B2R8U9 Caspase-1 in Homo sapiens

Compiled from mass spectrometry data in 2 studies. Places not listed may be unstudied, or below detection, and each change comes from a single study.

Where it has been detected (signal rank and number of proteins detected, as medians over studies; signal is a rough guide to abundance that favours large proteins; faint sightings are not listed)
gingival fibroblasts (Homo sapiens with Human alphaherpesvirus 1) — #2800 of 5200 (1 study)
T2 cells — #2700 of 4700 (1 study)

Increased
HSV-1 infection 72 h vs 0 h [human gingival fibroblasts cultured in vitro]: 1.7x (n=3)